Title: Urine proteome in stage 5 versus stage 1 chronic kidney disease (human) [1-262 of 524]

Urine from patients with kidney failure (chronic kidney disease stage 5) was compared with urine from patients at stage 1, who have kidney damage but normal filtration. Equal amounts of urinary protein were digested and quantified by label-free LC-MS/MS.

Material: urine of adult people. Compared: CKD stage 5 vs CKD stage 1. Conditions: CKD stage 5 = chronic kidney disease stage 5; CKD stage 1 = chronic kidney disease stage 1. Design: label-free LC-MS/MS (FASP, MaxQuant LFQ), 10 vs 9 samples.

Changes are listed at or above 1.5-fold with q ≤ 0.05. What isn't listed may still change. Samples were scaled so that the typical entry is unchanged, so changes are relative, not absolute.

Of 1250 proteins compared, 282 were higher and 242 lower in “CKD stage 5” than in “CKD stage 1”.

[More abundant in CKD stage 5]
Symbol	Protein	Factor	Replicates agreeing
CFD	Complement factor D	300×	10/10
FGB	Fibrinogen beta chain	170×	10/10
IGFBP6	Insulin-like growth factor-binding protein 6	150×	10/10
CFH	Complement factor H	140×	10/10
LTF	Lactotransferrin	120×	10/10
SH3BGRL	Adapter SH3BGRL	110×	10/10
APOC3	Apolipoprotein C-III	84×	9/10
F13B	Coagulation factor XIII B chain	82×	10/10
FABP4	Fatty acid-binding protein, adipocyte	80×	9/9
F9	Coagulation factor IX	65×	10/10
FABP6	Gastrotropin	65×	9/10
ITIH3	Inter-alpha-trypsin inhibitor heavy chain H3	54×	10/10
HRG	Histidine-rich glycoprotein	50×	10/10
C5	Complement C5	50×	9/10
LYZ	Lysozyme C	49×	10/10
HABP2	Factor VII-activating protease	47×	10/10
CFHR3	Complement factor H-related protein 3	43×	10/10
SERPINF1	Pigment epithelium-derived factor	43×	10/10
MFAP5	Microfibrillar-associated protein 5	41×	9/9
C9	Complement component C9	40×	10/10
CPB2	Carboxypeptidase B2	38×	9/10
APCS	Serum amyloid P-component	38×	10/10
C3	Complement C3	37×	10/10
IGFBP4	Insulin-like growth factor-binding protein 4	36×	9/9
SPINK5	Serine protease inhibitor Kazal-type 5	34×	10/10
APOA4	Apolipoprotein A-IV	34×	9/10
PRAP1	Proline-rich acidic protein 1	33×	10/10
ANGPTL3	Angiopoietin-related protein 3	33×	9/9
PRG4	Proteoglycan 4	32×	10/10
MYOC	Myocilin	30×	10/10
TMSB4X	Thymosin beta-4	30×	10/10
FGG	Fibrinogen gamma chain	29×	10/10
IGFBP1	Insulin-like growth factor-binding protein 1	29×	10/10
C8G	Complement component C8 gamma chain	29×	10/10
APOB	Apolipoprotein B-100	29×	9/10
LBP	Lipopolysaccharide-binding protein	28×	10/10
GUCA2B	Guanylate cyclase activator 2B	28×	9/9
APOC2	Apolipoprotein C-II	23×	9/9
CHI3L1	Chitinase-3-like protein 1	22×	9/10
OGN	Mimecan	22×	9/10
RBP4	Retinol-binding protein 4	21×	10/10
PRH1	Salivary acidic proline-rich phosphoprotein 1/2	21×	10/10
RNASE4	Ribonuclease 4	19×	9/9
CFB	Complement factor B	19×	10/10
AHNAK	Neuroblast differentiation-associated protein AHNAK	17×	9/10
DMKN	Dermokine	17×	10/10
ABRACL	Costars family protein ABRACL	16×	9/9
ECM1	Extracellular matrix protein 1	16×	10/10
C8A	Complement component C8 alpha chain	14×	9/10
GUCA2A	Guanylin	14×	10/10
B2M	Beta-2-microglobulin	14×	9/10
CCL14	C-C motif chemokine 14	14×	7/7
FABP5	Fatty acid-binding protein 5	14×	9/10
NBL1	Neuroblastoma suppressor of tumorigenicity 1	13×	10/10
SELENOP	Selenoprotein P	13×	9/9
CHGA	Chromogranin-A	13×	9/9
LOX	Protein-lysine 6-oxidase	13×	10/10
COL18A1	Collagen alpha-1(XVIII) chain	13×	10/10
CFHR2	Complement factor H-related protein 2	12×	9/9
PARP1	Poly [ADP-ribose] polymerase 1	12×	9/9
SUMO3/SUMO4	Small ubiquitin-related modifier 3	12×	9/9
FETUB	Fetuin-B	12×	10/10
CST6	Cystatin-M	12×	10/10
KLKB1	Plasma kallikrein	11×	9/10
PROS1	Vitamin K-dependent protein S	11×	10/10
APOA2	Apolipoprotein A-II	11×	9/9
LCN2	Neutrophil gelatinase-associated lipocalin	11×	10/10
HP	Haptoglobin	10×	10/10
PGRMC1	Membrane-associated progesterone receptor component 1	9.9×	8/8
AGT	Angiotensinogen	9.6×	10/10
SLC15A2	Solute carrier family 15 member 2	9.5×	5/5
SERPIND1	Heparin cofactor 2	9.5×	10/10
PEBP4	Phosphatidylethanolamine-binding protein 4	9.4×	10/10
APOA1	Apolipoprotein A-I	9.2×	10/10
PYCARD	Apoptosis-associated speck-like protein containing a CARD	9×	9/9
CFHR1	Complement factor H-related protein 1	8.8×	10/10
PFN1	Profilin-1	8.7×	9/10
LGALS1	Galectin-1	8.3×	7/8
HSPB6	Heat shock protein beta-6	8.2×	6/6
CSTB	Cystatin-B	8.2×	10/10
SERPINC1	Antithrombin-III	8.1×	10/10
RNASE6	Ribonuclease K6	8.1×	9/9
TAGLN	Transgelin	8.1×	7/7
IGLV3-19	Immunoglobulin lambda variable 3-19	8.1×	10/10
IGHG3	Immunoglobulin heavy constant gamma 3	8×	9/10
FGA	Fibrinogen alpha chain	8×	10/10
GRB2	Growth factor receptor-bound protein 2	7.9×	4/5
VSIG4	V-set and immunoglobulin domain-containing protein 4	7.8×	10/10
C4BPA	C4b-binding protein alpha chain	7.8×	8/8
C4A	Complement C4-A	7.7×	10/10
F10	Coagulation factor X	7.5×	10/10
UFM1	Ubiquitin-fold modifier 1	7.5×	6/6
ARPC3	Actin-related protein 2/3 complex subunit 3	7.3×	5/5
SHBG	Sex hormone-binding globulin	7.3×	8/9
IGLV2-11	Immunoglobulin lambda variable 2-11	7.2×	10/10
VTN	Vitronectin	7.1×	10/10
CHIT1	Chitotriosidase-1	7.1×	6/6
MROH2B	Maestro heat-like repeat-containing protein family member 2B	7.1×	9/9
CELA2B/CELA2A	Chymotrypsin-like elastase family member 2B	6.9×	10/10
IGHG1		6.9×	8/9
FAM3C	Protein FAM3C	6.8×	10/10
F7	Coagulation factor VII	6.8×	9/10
CPA1	Carboxypeptidase A1	6.7×	9/10
F12	Coagulation factor XII	6.6×	10/10
PLG	Plasminogen	6.6×	10/10
HLA-A	HLA class I histocompatibility antigen, A alpha chain	6.6×	4/5
CAST	Calpastatin	6.5×	5/5
ITIH1	Inter-alpha-trypsin inhibitor heavy chain H1	6.5×	9/10
MB	Myoglobin	6.5×	9/9
ARF1/ARF3	ADP-ribosylation factor 1	6.4×	2/2
PCBP1	Poly(rC)-binding protein 1	6.4×	2/2
HPX	Hemopexin	6.2×	9/10
WDR1	WD repeat-containing protein 1	6.2×	4/4
GC	Vitamin D-binding protein	6.1×	10/10
ADIRF	Adipogenesis regulatory factor	6.1×	7/7
IGLV2-23	Immunoglobulin lambda variable 2-23	6×	5/5
RARRES2	Retinoic acid receptor responder protein 2	6×	8/9
DAG1	Dystroglycan 1	5.9×	9/9
FLNC	Filamin-C	5.9×	9/9
A2M	Alpha-2-macroglobulin	5.8×	9/10
CTSS	Cathepsin S	5.8×	7/7
APOH	Beta-2-glycoprotein 1	5.8×	10/10
TXNDC5	Thioredoxin domain-containing protein 5	5.7×	9/10
FKBP1A	Peptidyl-prolyl cis-trans isomerase FKBP1A	5.7×	7/7
REG1B	Lithostathine-1-beta	5.7×	7/7
ACTR2	Actin-related protein 2	5.6×	3/3
DEFA3	Neutrophil defensin 3	5.6×	9/10
SERPINA4	Kallistatin	5.5×	9/10
CST3	Cystatin-C	5.5×	10/10
SOD2	Superoxide dismutase [Mn], mitochondrial	5.5×	7/7
ARHGDIB	Rho GDP-dissociation inhibitor 2	5.4×	8/8

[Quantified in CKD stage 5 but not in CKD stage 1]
Symbol	Protein	Replicates detected
CYTL1	Cytokine-like protein 1	8/10

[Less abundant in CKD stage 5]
Gene name	Name	Factor	Replicates agreeing
EGF	Pro-epidermal growth factor	280×	10/10
DNASE1	Deoxyribonuclease-1	150×	8/8
KLK1	Kallikrein-1	84×	10/10
CEL	Bile salt-activated lipase	83×	8/8
SUSD2	Sushi domain-containing protein 2	81×	9/9
AXL	Tyrosine-protein kinase receptor UFO	69×	10/10
IL18BP	Interleukin-18-binding protein	39×	7/7
PLAU	Urokinase-type plasminogen activator	38×	8/8
CSPG4	Chondroitin sulfate proteoglycan 4	38×	9/9
ACP2	Lysosomal acid phosphatase	36×	9/9
ACY1	Aminoacylase-1	36×	6/6
PVR	Poliovirus receptor	31×	10/10
GGT1/GGT3P/GGT2P	Glutathione hydrolase 1 proenzyme	29×	9/9
MELTF	Melanotransferrin	28×	8/8
TMEM106A	Transmembrane protein 106A	27×	2/2
IST1	IST1 homolog	26×	9/9
CILP2	Cartilage intermediate layer protein 2	24×	7/7
OSCAR	Osteoclast associated Ig-like receptor	24×	5/5
CNTFR	Ciliary neurotrophic factor receptor subunit alpha	24×	10/10
CUTA	Protein CutA	23×	4/4
NAGLU	Alpha-N-acetylglucosaminidase	23×	10/10
GAA	Lysosomal alpha-glucosidase	19×	10/10
ICAM2	Intercellular adhesion molecule 2	19×	10/10
ARSA	Arylsulfatase A	19×	10/10
CUBN	Cubilin	18×	10/10
CADM1	Cell adhesion molecule 1	18×	7/7
RTN4RL2	Reticulon-4 receptor-like 2	17×	7/7
CADM4	Cell adhesion molecule 4	17×	9/9
CHMP1B	Charged multivesicular body protein 1b	17×	4/4
LRP2	Low-density lipoprotein receptor-related protein 2	16×	10/10
CPM	Carboxypeptidase M	16×	9/9
IL10RB	Interleukin-10 receptor subunit beta	16×	3/3
FOLR1	Folate receptor alpha	15×	9/9
UMOD	Uromodulin	15×	10/10
MAN2B2	Epididymis-specific alpha-mannosidase	14×	10/10
PRSS8	Prostasin	14×	10/10
FCGR3B	Low affinity immunoglobulin gamma Fc region receptor III-B	14×	9/9
GALNS	N-acetylgalactosamine-6-sulfatase	14×	10/10
MUC1	Mucin-1	14×	10/10
GOLM1	Golgi membrane protein 1	14×	10/10
VMO1	Vitelline membrane outer layer protein 1 homolog	13×	8/8
PDCD6IP	Programmed cell death 6-interacting protein	13×	10/10
CHL1	Neural cell adhesion molecule L1-like protein	13×	8/8
SGSH	N-sulphoglucosamine sulphohydrolase	13×	9/9
GP6	Platelet glycoprotein VI	13×	2/2
CLEC14A	C-type lectin domain family 14 member A	13×	9/9
VPS4B	Vacuolar protein sorting-associated protein 4B	13×	3/3
ACP3	Prostatic acid phosphatase	13×	8/10
FBP1	Fructose-1,6-bisphosphatase 1	12×	8/8
PROCR	Endothelial protein C receptor	12×	10/10
CDH2	Cadherin-2	12×	10/10
PROM1	Prominin-1	12×	8/8
HAVCR2	Hepatitis A virus cellular receptor 2	12×	10/10
MGAM	Maltase-glucoamylase	11×	10/10
NUTF2	Nuclear transport factor 2	11×	10/10
ANXA11	Annexin A11	11×	8/8
DPEP1	Dipeptidase 1	11×	5/5
NECTIN4	Nectin-4	11×	10/10
MME	Neprilysin	10×	8/9
COL6A1	Collagen alpha-1(VI) chain	10×	10/10
PRCP	Lysosomal Pro-X carboxypeptidase	10×	10/10
ACAN	Aggrecan core protein	10×	8/8
QPCT	Glutaminyl-peptide cyclotransferase	9.9×	10/10
CPE	Carboxypeptidase E	9.9×	10/10
HYAL1	Hyaluronidase-1	9.6×	8/8
GINM1	Glycoprotein integral membrane protein 1	9.5×	2/2
CDHR2	Cadherin-related family member 2	9.4×	9/9
ROBO4	Roundabout homolog 4	9.4×	10/10
LGALS9	Galectin-9	9.3×	3/3
PTPRJ	Receptor-type tyrosine-protein phosphatase eta	9.1×	5/5
BTN2A1	Butyrophilin subfamily 2 member A1	9×	9/9
SPP1	Osteopontin	9×	10/10
BCAM	Basal cell adhesion molecule	8.9×	8/8
RNASE2	Non-secretory ribonuclease	8.9×	10/10
CD84	SLAM family member 5	8.9×	5/5
PDGFRB	Platelet-derived growth factor receptor beta	8.8×	4/4
ARMH4	Armadillo-like helical domain-containing protein 4	8.7×	3/3
CD9	CD9 antigen	8.7×	5/5
SLC3A2	Amino acid transporter heavy chain SLC3A2	8.5×	9/9
TPI1	Triosephosphate isomerase	8.4×	9/10
GLB1	Beta-galactosidase	8.2×	10/10
SCPEP1	Retinoid-inducible serine carboxypeptidase	8.1×	8/8
EMCN	Endomucin	8.1×	6/6
GSTA2	Glutathione S-transferase A2	8.1×	8/8
ZG16B	Pancreatic adenocarcinoma up-regulated factor	8.1×	10/10
PCDHGC3	Protocadherin gamma-C3	8×	9/9
CD320	CD320 antigen	7.9×	5/5
CD44	CD44 antigen	7.8×	10/10
COL12A1	Collagen alpha-1(XII) chain	7.7×	9/10
GPC3	Glypican-3	7.7×	9/9
IL6ST	Interleukin-6 receptor subunit beta	7.5×	9/9
SDCBP	Syntenin-1	7.5×	10/10
ICOSLG	ICOS ligand	7.3×	10/10
SIRPB1	Signal-regulatory protein beta-1	7.1×	7/7
HEG1	Protein HEG homolog 1	7.1×	8/9
VASN	Vasorin	7×	10/10
CEACAM8	Cell adhesion molecule CEACAM8	7×	7/7
FCGR3A	Low affinity immunoglobulin gamma Fc region receptor III-A	7×	10/10
ALDOB	Fructose-bisphosphate aldolase B	6.9×	9/9
MANBA	Beta-mannosidase	6.9×	9/9
NHLRC3	NHL repeat-containing protein 3	6.9×	10/10
AMY2B	Alpha-amylase 2B	6.9×	9/9
LAMP2	Lysosome-associated membrane glycoprotein 2	6.8×	10/10
CALB1	Calbindin	6.8×	6/6
PRDX1	Peroxiredoxin-1	6.6×	9/10
GPRC5C	G-protein coupled receptor family C group 5 member C	6.6×	9/9
OLR1	Oxidized low-density lipoprotein receptor 1	6.5×	4/4
LDHB	L-lactate dehydrogenase B chain	6.5×	9/10
ACVR1B	Activin receptor type-1B	6.4×	9/9
ALDH1A1	Aldehyde dehydrogenase 1A1	6.4×	8/8
MADCAM1	Mucosal addressin cell adhesion molecule 1	6.3×	4/4
TGFBR1	TGF-beta receptor type-1	6.3×	2/2
PLD3	5'-3' exonuclease PLD3	6.3×	9/9
NOTCH3	Neurogenic locus notch homolog protein 3	6.2×	7/7
FXYD2	Sodium/potassium-transporting ATPase subunit gamma	6.1×	2/2
LILRA5	Leukocyte immunoglobulin-like receptor subfamily A member 5	6.1×	2/2
MXRA8	Matrix remodeling-associated protein 8	6×	8/8
NEO1	Neogenin	5.9×	5/5
AKR1B1	Aldo-keto reductase family 1 member B1	5.9×	4/4
XPNPEP2	Xaa-Pro aminopeptidase 2	5.8×	3/3
LAMC1	Laminin subunit gamma-1	5.8×	5/5
NRXN1	Neurexin-1	5.8×	10/10
AMY1A	Alpha-amylase 1	5.8×	10/10
NTM	Neurotrimin	5.6×	4/4
CD58	Lymphocyte function-associated antigen 3	5.6×	2/2
SPPL2A	Signal peptide peptidase-like 2A	5.5×	2/2
SPINT1	Kunitz-type protease inhibitor 1	5.5×	10/10
CNTN1	Contactin-1	5.5×	9/10
EPHB4	Ephrin type-B receptor 4	5.4×	7/7
DLST	Dihydrolipoyllysine-residue succinyltransferase component of 2-oxoglutarate dehydrogenase complex, mitochondrial	5.4×	9/9

Plasma proteins such as complement factor D, fibrinogen beta chain, complement factor H, IGFBP6 and apolipoprotein C-III rise steeply at stage 5. Proteins made by the kidney and shed from tubular cells fall, including pro-EGF, kallikrein-1, cubilin, gamma-glutamyltransferase, aminoacylase-1 and the lysosomal enzymes arylsulfatase A and beta-galactosidase. The squamous epithelial proteins cornulin and SPINK5 also rise; they more likely reflect cells from the lower urogenital tract than kidney disease.